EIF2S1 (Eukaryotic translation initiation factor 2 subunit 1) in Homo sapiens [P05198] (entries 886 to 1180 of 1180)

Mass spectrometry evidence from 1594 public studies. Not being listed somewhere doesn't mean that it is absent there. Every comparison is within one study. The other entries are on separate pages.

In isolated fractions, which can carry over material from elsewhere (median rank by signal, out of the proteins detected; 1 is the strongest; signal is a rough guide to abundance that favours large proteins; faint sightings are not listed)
• MDA-MB-231 cells, cytosol | rank 270 of 4200 (1 study)
• prostate cancer cells, culture medium | rank 260 of 3600 (2 studies, 71 to 460)
• HAP1 cells, nucleus | rank 220 of 2400 (1 study)
• BEAS-2B cells, cytoplasm | rank 290 of 3800 (1 study)
• engineered vascular tissue, ECM-enriched extract (guanidine) | rank 430 of 7800 (1 study)
• U2OS cells, nucleus | rank 280 of 3100 (1 study)
• MHCC97L cells, extracellular vesicles | rank 190 of 1500 (1 study)
• HEK293F cells, cytoplasm | rank 390 of 5700 (1 study)
• HEK293 cells, soluble fraction | rank 350 of 4300 (1 study)
• THP-1 cells, culture medium | rank 240 of 2000 (1 study)
• foreskin fibroblasts, cytoplasm | rank 420 of 5900 (1 study)
• HEK293 cells, Sarkosyl-soluble fraction | rank 320 of 3300 (1 study)
• naive pluripotent stem cells, chromatin | rank 420 of 5600 (1 study)
• KG-1a cells, SMA-resistant membranes | rank 290 of 2700 (1 study)
• U937 cells, culture medium | rank 260 of 2100 (1 study)
• Jurkat cells, extracellular vesicles | rank 320 of 3100 (2 studies, 290 to 350)
• MDA-MB-231 cells, membranes | rank 390 of 4300 (1 study)
• MDA-MB-231 cells, nucleus | rank 400 of 4600 (1 study)
• HD-MB03 cells, nucleus | rank 280 of 2200 (1 study)
• HEK293 cells, chromatin | rank 400 of 4500 (1 study)
• 16HBE14o- cells, microvesicles | rank 380 of 3800 (1 study)
• MDA-MB-231 cells, sheddome supernatant | rank 280 of 2100 (1 study)
• C-33 A cells, cytoplasm | rank 300 of 2300 (1 study)
• lung cancer cell lines, culture medium | rank 400 of 4100 (1 study)
• JEG-3 cells, extracellular vesicles (Homo sapiens with Zika virus) | rank 250 of 1600 (1 study)
• H2228 cells, culture medium | rank 230 of 1300 (1 study)
• MEG-01 cells, secretome | rank 310 of 2300 (1 study)
• HCT116 cells, cytoplasm | rank 350 of 3000 (2 studies, 260 to 440)
• NGP cells, plasma membrane | rank 480 of 5500 (1 study)
• KM12L4a cells, culture medium | rank 340 of 2700 (1 study)
• H1299 cells, nuclear inclusions | rank 380 of 3300 (1 study)
• BLaER1 cells, chromatin | rank 450 of 4800 (1 study)
• H1975 cells, culture medium | rank 230 of 1200 (1 study)
• MT-2 cells, culture medium (Homo sapiens with human T-lymphotropic virus 1) | rank 190 of 830 (1 study)
• HEK293 cells, cytosol | rank 390 of 3500 (1 study)
• pancreatic cancer cell lines, culture medium | rank 430 of 4100 (1 study)
• engineered vascular tissue, soluble extract | rank 610 of 8100 (1 study)
• A549 cells, early endosomes (Homo sapiens with Influenza A virus) | rank 580 of 7400 (1 study)
• HEK293F cells, cytosol | rank 360 of 2900 (1 study)
• HEK293F cells, sucrose cushion pellet | rank 310 of 2000 (1 study)
• brain microvascular endothelial cells, extracellular vesicles | rank 320 of 2200 (2 studies, 240 to 400)
• MCF-7 cells, extracellular vesicles | rank 320 of 2100 (3 studies, 230 to 470)
• SW480 cells, extracellular vesicles | rank 320 of 2000 (1 study)
• Huh7 cells, cytoplasm | rank 550 of 5700 (1 study)
• IMR-90 cells, soluble fraction | rank 610 of 7100 (1 study)
• KBM-7 cells, chromatin | rank 420 of 3200 (1 study)
• LoVo cells, culture medium | rank 340 of 2100 (1 study)
• A549 cells, late endosomes (Homo sapiens with Influenza A virus) | rank 620 of 7200 (1 study)
• MIA PaCa-2 cells, membranes | rank 350 of 2300 (1 study)
• MIA PaCa-2 cells, culture medium | rank 380 of 2600 (2 studies, 280 to 480)
• 3D bone model, culture medium | rank 360 of 2300 (1 study)
• AC16 cells, extracellular vesicles | rank 340 of 2000 (1 study)
• PC-3 cells, membranes | rank 520 of 4600 (1 study)
• HL-60 cells, nucleus | rank 330 of 1900 (1 study)
• U2OS cells, SDS-insoluble fraction | rank 240 of 1000 (1 study)
• K562 cells, lysosomes | rank 470 of 3700 (1 study)
• HIPEC cells, extracellular vesicles (Homo sapiens with Human betaherpesvirus 5) | rank 370 of 2300 (1 study)
• LNCaP cells, extracellular vesicles | rank 480 of 3800 (1 study)
• HCT116 cells, nucleus | rank 430 of 3100 (4 studies, 280 to 600)
• HPDE cells, culture medium | rank 340 of 2000 (1 study)
• HCT116 cells, extracellular vesicles | rank 340 of 1800 (1 study)
• 16HBE14o- cells, microvesicles (Homo sapiens with Mycobacteroides abscessus) | rank 530 of 4500 (1 study)
• vascular smooth muscle cells, extracellular vesicles | rank 490 of 3900 (1 study)
• DiFi cells, extracellular nanoparticles | rank 280 of 1300 (1 study)
• HUVEC, extracellular matrix deposit | rank 320 of 1700 (1 study)
• Jurkat cells, nucleus | rank 350 of 1900 (1 study)
• iPSC-derived cardiac fibroblast matrix, decellularized extracellular matrix | rank 600 of 5700 (1 study)
• kidney organoids, cellular fraction | rank 520 of 4100 (1 study)
• HCT116 cells, culture medium | rank 400 of 2400 (2 studies, 380 to 420)
• NCI-H358 tumoroids, extracellular matrix extract | rank 410 of 2500 (1 study)
• HCT116 cells, membranes | rank 460 of 3100 (2 studies, 420 to 500)
• PNT2 cells, membranes | rank 460 of 3000 (1 study)
• H522 cells, culture medium | rank 300 of 1300 (1 study)
• MDA-MB-231 cells, culture medium | rank 440 of 2700 (3 studies, 360 to 480)
• MDS-L cells, nucleus | rank 420 of 2400 (1 study)
• K562 cells, lysosomal insoluble fraction | rank 510 of 3600 (1 study)
• HIPEC cells, extracellular vesicles | rank 410 of 2200 (1 study)
• trophectoderm stem cells, nanovesicles | rank 390 of 2100 (1 study)
• HNSCC cell lines, culture medium | rank 470 of 3000 (1 study)
• LoVo cells, extracellular vesicles | rank 380 of 2000 (1 study)
• brain microvascular endothelial cells, culture medium | rank 360 of 1700 (1 study)
• colorectal cancer cell lines, culture medium | rank 560 of 4100 (1 study)
• HS-5 cells, culture medium | rank 390 of 1900 (1 study)
• JEG-3 cells, extracellular vesicles | rank 360 of 1600 (1 study)
• cancer-associated fibroblasts, culture medium | rank 580 of 4100 (1 study)
• RPE1 cells, chromatin | rank 620 of 4600 (1 study)
• Huh7 cells, culture medium | rank 340 of 1400 (1 study)
• U2OS cells, mitochondria-enriched membranes | rank 590 of 3900 (1 study)
• MIHA cells, extracellular vesicles | rank 400 of 1800 (1 study)
• 16HBE14o- cells, extracellular vesicles | rank 330 of 1200 (1 study)
• AMO-1 cells, cell surface | rank 450 of 2200 (1 study)
• PANC-1 cells, culture medium | rank 520 of 2800 (1 study)
• HBEC34-KT cells, culture medium | rank 700 of 5000 (1 study)
• fibroblasts, cytosol | rank 770 of 6100 (1 study)
• primary NK cells, extracellular vesicles | rank 410 of 1700 (1 study)
• KE-37 cells, centrosomes | rank 550 of 3000 (1 study)
• pancreatic ductal adenocarcinoma cells, secretome | rank 570 of 3100 (1 study)
• appendix, lysosome-enriched fraction | rank 470 of 2100 (1 study)
• HEK293T cells, FUS droplets | rank 500 of 2400 (1 study)
• SiHa cells, cytoplasm | rank 480 of 2200 (1 study)
• SW480 cells, culture medium | rank 640 of 3700 (2 studies, 370 to 910)
• A549 cells, nucleus | rank 410 of 1500 (1 study)
• SK-BR-3 cells, membranes | rank 530 of 2500 (1 study)
• fibroblasts, cytosol (Homo sapiens with Murine respirovirus) | rank 820 of 5900 (1 study)
• AGS cells, extracellular vesicles | rank 400 of 1400 (1 study)
• Expi293F cells, extracellular vesicles | rank 570 of 2900 (1 study)
• rhabdomyosarcoma cells, membranes | rank 720 of 4500 (1 study)
• iPSC-derived astrocytes, extracellular vesicles | rank 670 of 3600 (1 study)
• HEK293F cells, microsomes | rank 660 of 3500 (1 study)
• AGS cells, extracellular vesicles (Homo sapiens with Helicobacter pylori) | rank 440 of 1600 (1 study)
• U2OS cells, microtubule-enriched residue | rank 600 of 2800 (1 study)
• MCF7 cells, membrane and organelle fraction | rank 480 of 1800 (1 study)
• MDA-MB-468 cells, culture medium | rank 560 of 2400 (1 study)
• virions (Zaire ebolavirus with Homo sapiens) | rank 650 of 3300 (1 study)
• COLO 205 cells, culture medium | rank 540 of 2200 (1 study)
• OMM2.5 cells, extracellular vesicles | rank 460 of 1600 (1 study)
• HT-29 cells, extracellular vesicles | rank 560 of 2300 (1 study)
• Caco-2 cells, culture medium | rank 540 of 2200 (1 study)
• glioblastoma cells, culture medium | rank 560 of 2300 (1 study)
• SUIT-2 cells, culture medium | rank 500 of 1900 (1 study)
• iPSC-derived cortical neurons, insoluble fraction | rank 660 of 3200 (1 study)
• PANC-1 cells, extracellular vesicles | rank 590 of 2500 (1 study)
• RKO cells, culture medium | rank 550 of 2200 (1 study)
• metastatic melanoma tissue, extracellular vesicles | rank 930 of 6000 (1 study)
• MDA-MB-231 cells, extracellular vesicles | rank 520 of 1900 (2 studies, 500 to 550)
• kidney organoids, extracellular matrix | rank 710 of 3500 (1 study)
• SU-DHL-5 cells, chromatin | rank 710 of 3400 (1 study)
• apoptotic bodies, extracellular vesicles | rank 580 of 2200 (1 study)
• MIA PaCa-2 cells, soluble fraction | rank 550 of 2000 (1 study)
• pancreatic stellate cells, culture medium | rank 560 of 2100 (1 study)
• iPSC-derived motor neurons, synaptosomes | rank 720 of 3300 (1 study)
• pancreatic cancer cell lines, cell surface | rank 750 of 3600 (1 study)
• NCCIT cells, membranes | rank 730 of 3400 (1 study)
• iPSC-derived astrocytes, extracellular vesicles (Homo sapiens with JC polyomavirus) | rank 760 of 3600 (1 study)
• HT-29 cells, culture medium | rank 600 of 2200 (1 study)
• MOLM-14 cells, extracellular vesicles | rank 690 of 2800 (1 study)
• fibroblasts, nucleus | rank 1100 of 6600 (1 study)
• myotubes, culture medium | rank 660 of 2500 (1 study)
• HEK293 cells, mitochondria | rank 1100 of 7000 (2 studies, 790 to 1400)
• liver, microsomes | rank 830 of 3800 (1 study)
• BxPC-3 cells, culture medium | rank 680 of 2600 (1 study)
• HEK293T cells, microsomes | rank 1100 of 6400 (1 study)
• HEK293T cells, lysosomes | rank 710 of 2700 (1 study)
• COLO 205 cells, extracellular vesicles | rank 630 of 2100 (1 study)
• virions (Human betaherpesvirus 5 with Homo sapiens) | rank 670 of 2300 (2 studies, 540 to 810)
• fibroblasts, nucleus (Homo sapiens with Murine respirovirus) | rank 1200 of 6600 (1 study)
• foreskin fibroblasts, nucleus | rank 980 of 4500 (1 study)
• LS1034 cells, culture medium | rank 1100 of 5700 (1 study)
• cerebral cortex, microvessels | rank 1100 of 6100 (1 study)
• fetal cortex cerebroids, cellular CHAPS-soluble fraction | rank 780 of 2700 (1 study)
• neuroblastoma xenograft, plasma membrane | rank 980 of 4300 (1 study)
• fetal cortex cerebroids, soluble ECM fraction | rank 800 of 2800 (1 study)
• HEK293T cells, extracellular vesicles | rank 1000 of 4200 (1 study)
• spinal cord, synaptoneurosomes | rank 1200 of 5500 (1 study)
• SK-N-BE(2)-C cells, plasma membrane | rank 1100 of 4900 (1 study)
• ASC52telo cells, extracellular vesicles | rank 1000 of 3700 (1 study)
• bronchial epithelial cells, mucus | rank 1000 of 4000 (1 study)
• SH-SY5Y cells, plasma membrane | rank 1100 of 4600 (1 study)
• nasal epithelial cells, mucus | rank 1100 of 4000 (1 study)
• LAPC-4 cells, extracellular vesicles | rank 1300 of 5600 (1 study)
• liver, low-speed pellet | rank 1000 of 3600 (1 study)
• NLF cells, plasma membrane | rank 1100 of 4300 (1 study)
• colorectal cancer organoids, culture medium | rank 1100 of 3700 (1 study)
• IMR-5 cells, plasma membrane | rank 1200 of 4500 (1 study)
• HEK293F cells, nucleus | rank 1300 of 5100 (1 study)
• NBL-S cells, plasma membrane | rank 1400 of 4800 (1 study)
• NB-EBC1 cells, plasma membrane | rank 1400 of 5000 (1 study)
• cerebral cortex, synaptoneurosomes | rank 1600 of 5400 (1 study)
• glioblastoma cells, mitochondria-associated membranes | rank 1900 of 7500 (1 study)

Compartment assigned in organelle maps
• nucleus (UniProt gives cytoplasm and stress granule) | THP-1 cells, CFBE41o- cells
• dense cytosol | MRC-5 cells, fibroblasts

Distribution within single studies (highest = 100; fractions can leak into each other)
• induced pluripotent stem cells 100, neural progenitor cells 59, cortical neurons 38
• BV-173 cells cell surface 100, SEM cells cell surface 57, RS4;11 cells cell surface 54, EBV B lymphoblastoid cells cell surface 52, down to SUP-B15 cells cell surface 39
• U-937 cells 100, SIG-M5 cells 79, UT-7 cells 77, Mono-Mac-6 cells 77, down to HL-60 cells 37
• PNT2 cells membranes 100, SK-BR-3 cells membranes 81, Caco-2 cells membranes 18
• fractions of trophectoderm stem cells: whole 100, nanovesicles 97, extracellular vesicles 47
• U2OS cells 100, HCT116 cells 80, RPE1 cells 58, HEK293T cells 46
• SW1990 cells 100, PANC-1 cells 70, MIA PaCa-2 cells 65, Panc 10.05 cells 62, down to AsPC-1 cells 48
• GIN28 cells 100, GIN31 cells 80, GIN8 cells 79, astrocytes 44
• PANC-1 cells 100, PANC-1 and stellate cell co-culture 98
• bone marrow reticulocytes 100, reticulocytes 96, red blood cells 20
• fractions of DiFi cells: non-vesicular fraction 100, heavy extracellular vesicles 7
• fractions of HEK293T cells: whole 100, microsomes 74, SEC61b-positive ER membrane vesicles 55

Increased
• EBV infection (2 days) vs uninfected [primary B cells isolated from human peripheral blood and cultured]: 1.5x (n=3)
• EBV infection (4 days) vs uninfected [primary B cells isolated from human peripheral blood and cultured]: 1.8x (n=3)
• EBV infection (7 days) vs uninfected [primary B cells isolated from human peripheral blood and cultured]: 1.7x (n=3)
• EBV infection (14 days) vs uninfected [primary B cells isolated from human peripheral blood and cultured]: 1.6x (n=3)
• EBV infection (28 days) vs uninfected [primary B cells isolated from human peripheral blood and cultured]: 1.4x (n=3)
• SARS-CoV-2 infection (24 h) vs mock [human Calu-3 cells]: 1.5x (n=3)
• 96 h after BCR stimulation vs before stimulation [primary chronic lymphocytic leukemia B cells from peripheral blood of patients, cultured ex vivo]: 1.6x (n=6)
• conversion into adipocyte-like cells vs non-converted fibroblasts [normal human dermal fibroblasts cultured in vitro]: 1.6x (n=6)
• 5 µM FRB44 vs untreated [patient-derived GNS166 glioma stem cells cultured as adherent neural stem cell cultures]: 1.9x (n=4)
• 5 µM FRB56 vs untreated [patient-derived GNS166 glioma stem cells cultured as adherent neural stem cell cultures]: 1.8x (n=4)
• chronic BRAF-inhibitor resistant vs parental, both DMSO-treated [human K029A melanoma cells]: 1.4x (n=3)
• chromophobe renal cell carcinoma tumour vs adjacent healthy kidney tissue [adjacent non-tumour kidney tissue from patients with chromophobe renal cell carcinoma]: 1.6x (n=10)
• lung adenocarcinoma vs matched adjacent normal lung [surgically resected lung tissue from lung adenocarcinoma patients]: 1.6x (n=22)
• CL1-5 cell line vs CL1-0 cell line [membrane proteins from human lung adenocarcinoma cell lines]: quantified only in CL1-5 (n=3)
• signet ring carcinoma cells vs non-cancerous epithelial cells [laser-microdissected cells from formalin-fixed prostate tissue of a patient with signet ring cell carcinoma]: 1.6x (n=3)
• 12 h after enzymatic dissociation vs undissociated monolayer [human induced pluripotent stem cell-derived retinal pigment epithelium monolayers]: 1.4x (n=3)
• 48 h after enzymatic dissociation vs undissociated monolayer [human induced pluripotent stem cell-derived retinal pigment epithelium monolayers]: 1.5x (n=3)
• psoriatic lesional skin vs healthy skin [skin biopsies of human volunteers and psoriasis patients]: 1.6x (n=5)
• lesional vs normally looking skin of psoriasis patients [skin biopsies of human volunteers and psoriasis patients]: 1.7x (n=5)

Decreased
• 22Rv1 prostate cancer cells vs benign RWPE-1 cells, both in MEM [human 22Rv1 prostate cancer cells vs human RWPE-1 benign prostate epithelial cells]: 1.6x (n=3)
• TWS119 (7 µmol/L) vs DMSO [chronically stimulated human primary CD8+ T cells expanded in culture]: 2.4x (n=3)
• neurons vs neural progenitor cells [cortical neurons differentiated from human induced pluripotent stem cells vs neural progenitor cells differentiated from human induced pluripotent stem cells]: 1.5x (n=6)
• 120 days of differentiation vs undifferentiated stem cells [human neocortex-derived neuroepithelial stem cell cultures]: 1.5x (n=2)
• 3D bioreactor vs 2D plate culture, exomeres [conditioned medium of human DiFi colorectal cancer cells]: quantified only in Exomere 2D (n=3)
• 3D bioreactor vs 2D plate culture, supermeres [conditioned medium of human DiFi colorectal cancer cells]: 15x (n=3)
• day 12 of hepatogenic differentiation vs day 0 undifferentiated [human induced pluripotent stem cells undergoing hepatogenic differentiation]: 1.9x (n=4)
• day 12 of HC3X differentiation vs day 0 undifferentiated [human induced pluripotent stem cells undergoing hepatogenic differentiation]: 2.1x (n=4)
• day 20 of HC3X differentiation vs day 0 undifferentiated [human induced pluripotent stem cells undergoing hepatogenic differentiation]: 2.1x (n=4)
• serum-free substitute vs fetal bovine serum at seeding, 3 weeks culture [3D spheroids of primary human hepatocytes]: 1.5x (n=4)
• Ngn2-induced neurons (18 days) vs hiPSCs [human hiPSC-derived Ngn2-induced neurons vs human hiPSCs]: 2.3x (n=2)
• day 1 vs day 0 of neuronal differentiation [H9 human embryonic stem cells differentiating into induced neurons by NGN2 induction]: 1.6x (n=2)
• day 2 vs day 0 of neuronal differentiation [H9 human embryonic stem cells differentiating into induced neurons by NGN2 induction]: 1.8x (n=2)
• day 4 vs day 0 of neuronal differentiation [H9 human embryonic stem cells differentiating into induced neurons by NGN2 induction]: 1.8x (n=2)
• day 6 vs day 0 of neuronal differentiation [H9 human embryonic stem cells differentiating into induced neurons by NGN2 induction]: 1.8x (n=2); this study has 3 more such comparisons
• 9 days of differentiation vs undifferentiated iPSCs [human iPSC-derived NGN2-induced glial-free excitatory neurons (igNeurons) differentiated from iPSCs]: 2.1x (n=3)
• day 40 neurons vs undifferentiated iPSCs [human iPSC-derived NGN2-induced glial-free excitatory neurons (igNeurons) differentiated from iPSCs]: 2.8x (n=3)
• day 5 vs day 3 of doxycycline-induced NGN3 differentiation [human NGN3-inducible iPSC-derived neurons (NGN3m line) differentiated in culture]: 1.5x (n=3)
• day 11 of differentiation vs day 0 iPSCs [human Ff-I01 iPSCs differentiated into hepatocyte-like cells in 2D culture]: 1.6x (n=3)
• day 13 of differentiation vs day 0 iPSCs [human Ff-I01 iPSCs differentiated into hepatocyte-like cells in 2D culture]: 1.8x (n=3)
• day 17 of differentiation vs day 0 iPSCs [human Ff-I01 iPSCs differentiated into hepatocyte-like cells in 2D culture]: 1.7x (n=2)
• LNCaP prostate cancer cells vs benign RWPE-1 cells, both in MEM [human LNCaP prostate cancer cells vs human RWPE-1 benign prostate epithelial cells]: 1.5x (n=3)
• day 15 of differentiation vs day 0, wild type [human LUHMES cells differentiated towards neurons in culture]: 1.8x (n=3)
• palbociclib (7 days) vs DMSO, in serum-containing medium [human MDA-MB-231 breast cancer cells]: 1.4x (n=2)
• neural progenitor cells vs pluripotent stem cells [neural progenitor cells differentiated from human induced pluripotent stem cells vs human induced pluripotent stem cells]: 1.7x (n=6)
• 3D neurosphere culture vs 2D monolayer culture [iPSC-derived neural stem cells from human donors]: 1.4x (n=5)
• pancreatic ductal adenocarcinoma vs normal [formalin-fixed paraffin-embedded pancreas tissue from people]: 1.6x (n=9)
• erythrocytes vs circulating reticulocytes [human erythrocytes isolated from peripheral blood vs human circulating reticulocytes isolated from peripheral blood]: 4.4x (n=4)
• day 3 vs day 0 of neuronal induction, 2D culture [human ReNcell neural stem cells differentiated into neurons]: 1.4x (n=2)
• day 8 vs day 0 of neuronal induction, 2D culture [human ReNcell neural stem cells differentiated into neurons]: 1.4x (n=2)
• day 18 vs day 0 of neuronal induction, 2D culture [human ReNcell neural stem cells differentiated into neurons]: 1.4x (n=2)
• differentiated vs undifferentiated, wild type [human SH-SY5Y neuroblastoma cells]: 1.5x (n=3)
• Sertoli cell only syndrome vs obstructive azoospermia with normal spermatogenesis [formalin-fixed paraffin-embedded testis biopsies from men with azoospermia]: 1.5x (n=9)

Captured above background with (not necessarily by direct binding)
• FLAG-AK2 pull-down vs empty vector pull-down, both SDA crosslinked in cells [anti-FLAG pull-downs from human 293 cells transfected with FLAG-AK2 vs anti-FLAG pull-downs from human 293 cells transfected with empty vector]: 2.2x (n=3)
• FLAG-PLIN5(Δ461-463) pull-down vs FLAG-β-Gal pull-down [anti-FLAG pull-downs from human AC16 cardiomyocytes]: quantified only in PLIN5 Δ461-463 IP (n=3)
• Nsp1 pull-down vs control pull-down [affinity purifications from human cells expressing SARS-CoV-2 Nsp1]: 1700x (n=3)
• APEX-KCNK3 pull-down vs YFP or empty-vector control [streptavidin pull-downs of biotinylated proteins from human cells expressing APEX constructs]: quantified only in APEX-KCNK3 (n=3)
• 10 µM EdU vs no EdU [EdU-labelled chromatin pull-downs from human cultured cells]: quantified only in 10 µM EdU (n=3)
• 1 µM EdU vs no EdU [EdU-labelled chromatin pull-downs from human cultured cells]: quantified only in 1 µM EdU (n=3)
• ZCCHC4-GFP pull-down vs GFP alone [anti-GFP pull-downs from human HEK293 cells expressing ZCCHC4-GFP vs anti-GFP pull-downs from human HEK293 cells expressing GFP]: 3.1x (n=6)
• wild-type FUBI-eS30-StHA pull-down vs HASt-GFP pull-down [StrepTactin pull-downs from human HEK293 Flp-In T-REx cells]: quantified only in FUBI-eS30 WT (n=3)
• G73,74A FUBI-eS30-StHA pull-down vs HASt-GFP pull-down [StrepTactin pull-downs from human HEK293 Flp-In T-REx cells]: quantified only in G73,74A mutant (n=3)
• G74V FUBI-eS30-StHA pull-down vs HASt-GFP pull-down [StrepTactin pull-downs from human HEK293 Flp-In T-REx cells]: quantified only in G74V mutant (n=3)
• SH-SZT2 pull-down (starved) vs SH-GFP pull-down [anti-Strep pull-downs from human HEK293 Flp-In T-REx cells inducibly expressing SH-tagged bait]: 7.4x (n=6)
• GFP-MGF360-21R pull-down vs GFP alone [anti-GFP pull-downs from human HEK293 cells infected with ASFV]: quantified only in MGF360-21R (n=3)
• alkyne probe ABP816 pull-down vs DMSO [streptavidin pull-downs of probe-labelled HEK293 cell lysate]: 2.6x (n=3)
• AMP-Rlig1 pull-down vs bead control, menadione-treated cells [pull-downs with recombinant AMP-Rlig1 from lysates of human HEK293 Rlig1-knockout cells vs pull-downs with beads alone from lysates of human HEK293 Rlig1-knockout cells]: 5x (n=3)
• FLAG-h5MP1 wild-type pull-down vs control purification [anti-FLAG pull-downs from human HEK293T cells]: 1400x (n=2)
• APEX2-SEC16A vs APEX2 alone, in TECPR2 mutant cells [human 293T cells expressing APEX2 alone or APEX2-tagged ER exit site components]: 2.8x (n=4)
• K1 anti-dsRNA antibody pull-down vs control, after RNase T1 treatment [anti-dsRNA antibody pull-downs from RNase T1-treated human HEK293T cell lysate]: 3.4x (n=4)
• AIFM1-HA pull-down vs mock [anti-HA pull-downs from human HEK293T AIFM1 knockout cells]: 2x (n=4)
• HA-PRRC2B long pull-down vs HA-mCherry control [anti-HA pull-downs from human HEK293T cells transiently expressing HA-tagged proteins]: 37x (n=4)
• HA-PRRC2B short pull-down vs HA-mCherry control [anti-HA pull-downs from human HEK293T cells transiently expressing HA-tagged proteins]: 36x (n=4)
• RPL28-9xFLAG pull-down vs parental HEK293T pull-down [anti-FLAG pull-downs from human HEK293T cells]: 2.3x (n=4)
• VPS72 antibody IP vs GFP antibody IP [native mononucleosome chromatin immunoprecipitates from human HEK293T cells]: quantified only in VPS72 IP (n=2)
• ATG7(2) pull-down vs empty vector pull-down [anti-FLAG pull-downs from human Huh7 cells]: quantified only in ATG7(2) bait (n=3)
• ISG15 pull-down in wild-type vs UBE2L6 (UBC8) knockout cells [anti-ISG15 immunoprecipitates from human MDA-MB-231 breast cancer cells]: quantified only in wild type (n=2)
• SpCas9-Flag pull-down vs empty-vector control pull-down [anti-FLAG pull-downs from human MDA-MB-231 cells]: 11x (n=3)
• TMEM9B-AS1 RNA pull-down vs negative control RNA pull-down [RNA pull-downs from differentiated primary human skeletal muscle myotubes]: 7.7x (n=3)
• TwinStrep-CCT1 pull-down vs mock translation [StrepTactin pull-downs from in vitro translation reactions in rabbit reticulocyte lysate]: quantified only in CCT1 bait (n=3)
• probe PP-2 vs parent compound without probe [biotin-neutravidin enrichments of photo-crosslinked, clicked proteins from human SJSA-1 osteosarcoma cells]: quantified only in probe (n=4)
• poly(I:C) vs poly(C) [nucleic acid affinity pull-downs from lysates of human THP-1 cells]: 290x (n=4)
• ARID1A antibody pull-down vs IgG control [anti-ARID1A co-immunoprecipitations from human UROtsa urothelial cells]: 3.3x (n=3)

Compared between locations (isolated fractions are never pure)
• anion exchange early peak vs protein extract [guanidine-HCl extracts of thoracic aortic aneurysm tissue from patients]: 4.2x higher (n=3)
• density fraction 4 (endo-lysosomal-enriched EVs) vs fraction 1 (plasma membrane-enriched EVs) [extracellular vesicles isolated by density gradient from postmortem brain tissue of individuals with Alzheimer's disease]: 2x lower (n=8)
• density fraction 7 (mitochondria-enriched EVs) vs fraction 4 (endo-lysosomal-enriched EVs) [extracellular vesicles isolated by density gradient from postmortem brain tissue of individuals with Alzheimer's disease]: 1.6x lower (n=8)
• density fraction 8 vs fraction 1 [extracellular vesicles isolated by density gradient from postmortem brain tissue of individuals with Alzheimer's disease]: 4.2x lower (n=5)
• P1 subpopulation vs unfractionated bulk sEVs [Homo sapiens cardiac progenitor cells extracellular vesicles]: 1.8x lower (n=4)
• nucleus vs cytosol, resting cells [Homo sapiens CD4+ T cells]: 2.4x lower (n=3)
• membrane/organelle fraction vs cytosol, resting cells [Homo sapiens CD4+ T cells]: 2.7x lower (n=3)
• isolated cerebral vessels vs bulk cortical tissue [cortical brain tissue of healthy adult humans]: 3.6x higher (n=4)
• nucleus vs cytoplasm in mock-infected cells [Homo sapiens cultured cells]: 2x higher (n=4)
• supermeres vs extracellular vesicle pellet, 3D culture [conditioned medium of human DiFi colorectal cancer cells]: 6.4x lower (n=3)
• non-vesicular fraction vs small EVs [conditioned medium of human DiFi colorectal cancer cells grown in a 3D hollow-fiber bioreactor]: quantified only in Non-vesicular (n=4)
• nuclear vs cytoplasmic fraction, mock-infected [Homo sapiens foreskin fibroblasts]: 2x lower (n=3)
• tumor cell regions vs cancer-associated fibroblast regions [Homo sapiens]: 1.9x higher (n=3)
• nuclear fraction vs cytoplasmic fraction [Homo sapiens HEK293F cells]: 3.7x lower (n=4)
• microsomes vs cell lysate [human HEK293T cells expressing cleavable epitope-tagged SEC61b]: 1.4x lower (n=3)
• hepatic stellate cells vs hepatocytes [Homo sapiens]: 2.6x higher (n=3)
• KURAMOCHI vs NIHOVCAR3 cells [Homo sapiens]: 1.6x lower (n=6)
• liver sinusoidal endothelial cells vs hepatocytes [Homo sapiens]: 1.8x higher (n=3)
• nucleus vs cytosol [human neural stem cells]: 1.7x higher (n=4)
• islets vs exocrine tissue, non-pregnant [Homo sapiens]: 2.3x lower (n=6)
• PC3 vs 22RV1 cells, both vehicle controls in full medium [Homo sapiens]: 5.5x higher (n=2)
• RKO cells vs iPSCs [Homo sapiens]: 1.5x higher (n=3)
• small extracellular vesicles vs cell lysate [human SW480 colorectal cancer cells]: 3.8x lower (n=3)
• large extracellular vesicles vs cell lysate [human SW480 colorectal cancer cells]: 3.2x lower (n=3)
• small extracellular vesicles vs cell lysate [human SW620 colorectal cancer cells]: 14x lower (n=3)
• large extracellular vesicles vs cell lysate [human SW620 colorectal cancer cells]: 5.9x lower (n=3)
• extracellular vesicles vs whole cell lysate [Homo sapiens trophectoderm stem cells]: 1.9x lower (n=6)

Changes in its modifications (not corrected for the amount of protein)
• K61 acetylation (P05198): MS-275 (3 µM, 24 h) vs untreated [human HAP1 cells]: 1.3x higher (n=3)
• T279 phosphorylation (P05198): kinase-dead DYRK1A(K188R)-SFB vs wild-type DYRK1A-SFB overexpression [human RPE-1 retinal pigment epithelial cells]: 1.4x lower (n=4)
• Y150 phosphotyrosine (P05198): ETC-159 (56 h) vs vehicle [orthotopic xenograft tumours of human HPAF-II pancreatic cancer cells in NSG mice]: 3x lower (n=5)